# Pseudomonas aeruginosa dapF, Diaminopimelate epimerase

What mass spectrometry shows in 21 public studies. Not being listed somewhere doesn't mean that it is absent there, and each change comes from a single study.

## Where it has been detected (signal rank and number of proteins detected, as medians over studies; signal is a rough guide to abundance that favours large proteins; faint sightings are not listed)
- cultured cells [rank 980 of 2700 (18 studies, middle half 740 to 1200)]
- cultured cells (Pseudomonas aeruginosa with Pseudomonas phage WCHPA-P1) [rank 1100 of 3400 (1 study)]
- intracellular in epithelial cells (Pseudomonas aeruginosa with Homo sapiens) [rank 1400 of 4200 (1 study)]
- cultured cells (Pseudomonas aeruginosa with Pseudomonas phage phiKZ) [rank 1200 of 3000 (2 studies, 960 to 1400)]

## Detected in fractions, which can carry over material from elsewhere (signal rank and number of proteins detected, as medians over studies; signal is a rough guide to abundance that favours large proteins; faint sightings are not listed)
- cultured cells, extracellular vesicles [rank 220 of 1800 (1 study)]

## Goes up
- Pseudomonas aeruginosa cultured in LB medium to early stationary phase | oxaborole-resistant mutant 5 vs wild type | 2.4-fold (n=4)
- Pseudomonas aeruginosa cultured in LB medium to early stationary phase | oxaborole-resistant mutant 7 vs wild type | 2.1-fold (n=4)
- Pseudomonas aeruginosa cultured in LB medium to early stationary phase | oxaborole-resistant mutant 10 vs wild type | 3.3-fold (n=4)
- Pseudomonas aeruginosa cultured in LB medium to early stationary phase | oxaborole-resistant mutant 11 vs wild type | 2.1-fold (n=4)

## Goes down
- Pseudomonas aeruginosa PA14 cultures | two trpL leader mutations vs miaA deletion alone | 1.6-fold (n=3)